## Rnf181 E3 ubiquitin-protein ligase RNF181 in Mus musculus

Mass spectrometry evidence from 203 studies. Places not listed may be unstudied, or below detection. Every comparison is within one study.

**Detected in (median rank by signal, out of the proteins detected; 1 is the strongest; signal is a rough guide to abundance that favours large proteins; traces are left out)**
spleen B cells: rank 66 of 5300 (1 study)
peritoneal macrophages: rank 180 of 6800 (1 study)
splenic red pulp macrophages: rank 600 of 6400 (1 study)
B cells: rank 660 of 6000 (1 study)
alveolar macrophages: rank 760 of 4000 (1 study)
bone marrow neutrophils: rank 1100 of 4200 (1 study)
Renca cells: rank 580 of 920 (1 study)
renal proximal tubule cells: rank 880 of 2000 (1 study)
CGR8 cells: rank 1700 of 6000 (1 study)
intestinal crypts: rank 1500 of 4100 (1 study)
testis: rank 2200 of 7800 (4 studies, 1400 to 4500)
induced regulatory T cells: rank 1700 of 3800 (1 study)
MII oocytes: rank 2000 of 5200 (2 studies, 2000 to 2100)
activated B cells: rank 2500 of 7800 (2 studies, 140 to 4900)
spinal cord stem cell cultures: rank 2500 of 7700 (1 study)
intestine: rank 2600 of 7800 (2 studies, 2200 to 3100)
small cell lung cancer cells: rank 2300 of 5700 (1 study)
blastocyst: rank 2000 of 4400 (3 studies, 960 to 2500)
Ba/F3 cells: rank 2300 of 5300 (2 studies, 2000 to 2500)
naive CD4+ T cells: rank 1900 of 3800 (1 study)
kidney tubules: rank 2400 of 6100 (2 studies, 2200 to 2700)
glomerulus: rank 2700 of 7400 (2 studies, 1800 to 3700)
neural progenitor cells: rank 2600 of 6300 (1 study)
mIMCD3 cells: rank 2400 of 5400 (1 study)
kidney: rank 2600 of 6000 (13 studies, middle half 1700 to 3800)
ovary: rank 2800 of 6900 (2 studies, 2700 to 3000)
embryonic stem cells: rank 2500 of 5400 (16 studies, middle half 2100 to 3300)
lung tumor: rank 2500 of 5000 (2 studies, 2000 to 3000)
astrocytes: rank 2800 of 6200 (1 study)
pancreatic cancer cells: rank 3000 of 7100 (1 study)
T cells: rank 3100 of 7400 (1 study)
pluripotent stem cells: rank 3000 of 7000 (1 study)
microglia: rank 3300 of 8300 (2 studies, 130 to 6500)
epididymal white adipose tissue: rank 3100 of 6700 (2 studies, 2500 to 3700)
bone marrow: rank 2600 of 4900 (2 studies, 390 to 4900)
late 1-cell embryo: rank 2700 of 5200 (2 studies, 1700 to 3700)
Hepa 1-6 cells: rank 3000 of 6100 (2 studies, 2500 to 3400)
skeletal muscle: rank 3100 of 6500 (3 studies, 2100 to 4700)
hepatocytes: rank 2900 of 5800 (2 studies, 620 to 5300)
gonadal adipose tissue: rank 3100 of 6400 (1 study)
spleen: rank 3600 of 8300 (5 studies, 3500 to 4300)
sciatic nerve: rank 3000 of 5800 (2 studies, 2100 to 4000)
liver: rank 3000 of 5800 (38 studies, middle half 2400 to 3800)
NIH-3T3 cells: rank 3100 of 5800 (4 studies, 300 to 4600)
BMA3.1A7 cells: rank 3000 of 5500 (1 study)
pericytes: rank 2900 of 5000 (1 study)
B16 cells: rank 3100 of 5600 (1 study)
large intestine: rank 3600 of 7300 (1 study)
subcutaneous white adipose tissue: rank 3600 of 7100 (2 studies, 3500 to 3700)
heart: rank 3200 of 5500 (9 studies, middle half 3000 to 3800)
glomeruli: rank 4300 of 9700 (1 study)
midbrain: rank 3100 of 5100 (1 study)
cerebellum: rank 3500 of 6300 (2 studies, 3400 to 3600)
skin fibroblasts: rank 3300 of 5400 (1 study)
primary myoblasts: rank 3500 of 6000 (1 study)
podocytes: rank 3900 of 7400 (1 study)
CD8+ T cells: rank 3900 of 7100 (5 studies, 2200 to 5300)
mast cells: rank 3800 of 6600 (1 study)
cortex: rank 3800 of 6700 (1 study)
cytotoxic T cells: rank 3800 of 6800 (3 studies, 500 to 3900)
brown adipose tissue: rank 3600 of 6000 (2 studies, 3000 to 4200)
small intestine: rank 3400 of 5200 (1 study)
cerebral cortex: rank 3800 of 6500 (2 studies, 3500 to 4200)
gonadal white adipocytes: rank 4100 of 7600 (1 study)
hippocampus: rank 4000 of 7000 (2 studies, 3800 to 4100)
calvarial osteoblasts: rank 3300 of 4800 (1 study)
lung: rank 4000 of 7000 (9 studies, middle half 3100 to 4100)
cortical astrocytes: rank 3900 of 6500 (1 study)
pancreatic cancer organoids: rank 3500 of 5100 (1 study)
lung adenocarcinoma cells: rank 3600 of 5500 (1 study)
immortalized bone marrow-derived macrophages: rank 3900 of 6300 (1 study)
cancer-associated fibroblasts: rank 3600 of 5500 (1 study)
lymph node T cells: rank 4100 of 7000 (1 study)
CD4+ T cells: rank 4100 of 6700 (2 studies, 3600 to 4500)
muscle stem cells: rank 4100 of 6900 (1 study)
colon: rank 4800 of 9400 (2 studies, 4500 to 5200)
C2C12 cells: rank 3900 of 6100 (2 studies, 2800 to 4900)
lung fibroblasts: rank 4200 of 7100 (1 study)
embryonic fibroblasts: rank 4200 of 6900 (8 studies, middle half 3100 to 4700)
striatum: rank 4200 of 7000 (2 studies, 3100 to 5200)
blood progenitor cells: rank 4600 of 8300 (1 study)
bone marrow inflammatory monocytes: rank 4200 of 6700 (1 study)
thymus: rank 4500 of 8000 (1 study)
E0771 cells: rank 3900 of 6000 (1 study)
stomach: rank 4500 of 7700 (3 studies, 3600 to 4700)
B16-F10 cells: rank 4400 of 7400 (1 study)
Th17 cells: rank 4000 of 6000 (1 study)
dorsal root ganglion: rank 4900 of 8800 (2 studies, 4300 to 5400)
brain: rank 4600 of 7600 (6 studies, 3300 to 6300)
cortical neurons: rank 5100 of 8600 (1 study)
bone marrow-derived macrophages: rank 5000 of 7800 (3 studies, 3500 to 5000)
colon epithelial cells: rank 4700 of 6800 (1 study)
somites: rank 4900 of 7500 (1 study)
neuroblastoma tumor: rank 5200 of 8200 (2 studies, 3800 to 6600)
pancreas: rank 5200 of 7900 (1 study)
thalamus: rank 5600 of 8800 (1 study)
IMG microglial cells: rank 5500 of 8100 (1 study)
MIN6 cells: rank 5700 of 8300 (1 study)

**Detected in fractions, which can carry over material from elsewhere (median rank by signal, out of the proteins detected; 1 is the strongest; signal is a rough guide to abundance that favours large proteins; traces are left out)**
astrocytes, culture medium: rank 580 of 3400 (1 study)
stem cells, chromatin: rank 1200 of 4600 (1 study)

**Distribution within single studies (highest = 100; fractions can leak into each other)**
blastocyst 100, late 1-cell embryo 44, MII oocytes 39, morula 31, down to 8-cell embryo 21
kidney 100, liver 62, brain 39
kidney 100, liver 29, gonadal adipose tissue 25, skeletal muscle 22, down to bone marrow 8
fractions of neural stem cells: cytosol 100, whole 80, nucleus 15

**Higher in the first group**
primary B cells from mouse lymph nodes, activated in culture | LPS + IL-4 stimulation vs naive | 4.2-fold (n=3)
primary B cells from mouse lymph nodes, activated in culture | rapamycin vs no rapamycin, both with anti-IgM + anti-CD40 + IL-4 | 2.1-fold (n=3)
primary B cells from mouse lymph nodes | activated vs naive | 6-fold (n=3)
CD19+ B cells sorted from lymph nodes of adult C57BL/6 mice | LPS and IL-4 (24 h) vs naive | 2.6-fold (n=3)
B cells purified from lymph nodes of adult C57BL/6 mice | anti-CD40 (40 h) vs naive | 4.4-fold (n=3)
B cells purified from lymph nodes of adult C57BL/6 mice | anti-CD40 + IL-4 (40 h) vs naive | 13-fold (n=3)
B cells purified from lymph nodes of adult C57BL/6 mice | anti-IgM (40 h) vs naive | 8.5-fold (n=3)
B cells purified from lymph nodes of adult C57BL/6 mice | anti-IgM + anti-CD40 (40 h) vs naive | 14-fold (n=3); this study has 2 more such comparisons
mouse CD8 T cells activated and expanded in culture for 8 days | Dot1l knockout vs wild type | 1.8-fold (n=4)
mouse CD8 T cells activated and expanded in culture for 8 days | SGC-0946 vs DMSO | 1.6-fold (n=4)
immortalized mouse embryonic fibroblasts | Clpp knockout vs control, both with non-targeting siRNA | quantified only in CLPP KO (n=3)
immortalized mouse embryonic fibroblasts | Lonp1 siRNA knockdown (48 h) vs non-targeting siRNA | quantified only in LONP1 KD (n=3)
immortalized mouse embryonic fibroblasts | Clpp knockout plus Lonp1 knockdown vs control | quantified only in CLPP KO + LONP1 KD (n=3)
immortalized mouse embryonic fibroblasts | Lonp1 siRNA knockdown vs non-targeting siRNA, both in Clpp knockout cells | 1.6-fold (n=3)
mouse CCE embryonic stem cells | wild-type LSD1 rescue vs Lsd1 knockout | 1.7-fold (n=4)
kidney of C57BL/6J mice | 4 weeks vs 1 week of age | 1.6-fold (n=10)
livers of adult female mice after 24 h fasting | hepatocyte Tsc1 knockout vs wild type | 1.4-fold (n=4)
livers of adult female mice after 24 h fasting | hepatocyte Tsc1 knockout with RagA GTP vs wild type | 1.8-fold (n=4)
liver of Ldlr-deficient mice | high-fat diet vs regular chow diet, 3 months | 2.3-fold (n=6)
liver of Ldlr-deficient mice | high-fat diet vs regular chow diet, 6 months | 1.6-fold (n=6)
cultured primary mouse mast cells | IL-4 and IL-33 vs untreated | 1.8-fold (n=4)
cultured primary mouse mast cells | IgE, IL-4 and IL-33 vs untreated | 1.5-fold (n=4)
mouse MH22a hepatoma cells | tirapazamine-resistant subline (kept in 5 µM tirapazamine) vs parental line | 1.7-fold (n=3)
oocytes isolated from mouse ovaries | postnatal day 5 vs day 2 | 2-fold (n=6)
RAW264.7-Dox-Cas9 mouse macrophage cells with Cas9 induced by doxycycline | Psmb7 knockout vs ROSA control knockout, untreated | 2.1-fold (n=3)
RAW264.7-Dox-Cas9 mouse macrophage cells with Cas9 induced by doxycycline | Psmb7 knockout vs ROSA control knockout, both stimulated with LPS | 2.2-fold (n=3)
sorted male germ cells from mouse testis | early pachytene vs zygotene spermatocytes | 1.9-fold (n=3)
in vitro-expanded IL-17-producing γδ T cells from mouse lymph nodes | IL-1β and IL-23 (psoriatic) vs IL-7 alone (homeostatic) | 1.6-fold (n=12)

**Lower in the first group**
mouse Ba/F3 cells expressing FLT3-ITD with the insertion in the juxtamembrane domain | quizartinib (24 h) vs untreated | 3.3-fold (n=4)
mouse Ba/F3 cells expressing FLT3-ITD with the insertion in the tyrosine kinase domain | quizartinib (24 h) vs untreated | 2.1-fold (n=4)
subcellular fractions of mouse Ba/F3 cells expressing FLT3-ITD in the juxtamembrane domain | midostaurin (100 nM, 24 h) vs untreated | quantified only in JMD F2 untreated (n=3)
single pre-implantation mouse embryos | FOXO inhibitor vs none, both under mTOR inhibitor for 5 days | 1.9-fold (n=4)
single pre-implantation mouse embryos | FOXO inhibitor vs none, both with L-carnitine under mTOR inhibitor for 5 days | 2-fold (n=5)
C2C12 mouse myotubes | sorafenib vs DMSO | 2.2-fold (n=3)
EpCAM+ colonic epithelial cells sorted from distal colon of C57BL/6 mice | wild-type C. rodentium-attached cells (6 dpi) vs uninfected | 1.7-fold (n=3)
EpCAM+ colonic epithelial cells sorted from distal colon of C57BL/6 mice | CRM12 C. rodentium-attached cells (6 dpi) vs uninfected | 1.8-fold (n=3)
cultured dorsal root ganglion explants of adult wild-type mice | oxaliplatin (50 uM, 48 h) vs vehicle | 1.8-fold (n=4)
mouse embryonic fibroblasts with wild-type eIF2α (S/S) | 200 nM halofuginone (5 h) vs untreated, in eIF2α S/S cells | 1.4-fold (n=2)
mouse embryonic fibroblasts with non-phosphorylatable eIF2α (S51A, A/A) | 200 nM halofuginone (5 h) vs untreated, in eIF2α A/A cells | 1.4-fold (n=2)
mouse embryonic stem cells (E14TG2a) differentiated towards epiblast-like cells | 48 h of epiblast-like cell induction vs untreated | 2.2-fold (n=4)
mouse embryonic stem cells (E14TG2a) differentiated towards epiblast-like cells | 72 h of epiblast-like cell induction vs untreated | 3.2-fold (n=4)
mouse E14Tg2a embryonic stem cells | serum/LIF steady state vs 2iL ground state | 2.2-fold (n=3)
mouse E14Tg2a embryonic stem cells | epiblast-like stem cells (72 h) vs 2iL ground state | 2-fold (n=3)
mouse E14Tg2a embryonic stem cells | 2iL to serum/LIF for 1 day vs 2iL | 1.7-fold (n=3)
mouse E14Tg2a embryonic stem cells | 2iL to serum/LIF for 3 days vs 2iL | 2.1-fold (n=3); this study has 2 more such comparisons
female 1.8 XX mouse embryonic stem cells | XO vs XX wild type | 2-fold (n=6)
mouse CCE embryonic stem cells | Lsd1 knockout vs wild type | 1.9-fold (n=4)
kidney of adult male C57Bl6 mice | 30% caloric restriction vs ad libitum feeding, both with vehicle | 1.8-fold (n=5)
kidney of adult male C57BL/6 mice | sepsis-associated acute kidney injury vs sepsis without kidney injury, both 24 h after LPS | 1.6-fold (n=6)
liver of male C57BL/6 mice | NPLC0393 vs no NPLC0393, both with CCl4 | 1.4-fold (n=3)
liver of mice | liver-specific Lonp1 knockout vs wild type | 1.9-fold (n=3)
oocyte-like cells (mini-oocytes) induced in culture from mouse embryonic stem cells vs fully grown oocytes collected from ovaries of mice | 4F mini-oocytes (day 21) vs in vivo fully grown oocytes | 3.6-fold (n=3)
murine T cells | hypoxia vs normoxia, wild type | 1.7-fold (n=4)

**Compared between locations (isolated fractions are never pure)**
Mus musculus | kidney vs brain | 2.5-fold higher (n=2)
Mus musculus nuclear extract | kidney vs liver, ZT4 | 3.4-fold higher (n=3)
Mus musculus nuclear extract | kidney vs liver, ZT7 | 3.4-fold higher (n=3)
mouse neural stem cells | nucleus vs whole cell input | 5.2-fold lower (n=4)
mouse neural stem cells | nucleus vs cytosol | 6.6-fold lower (n=4)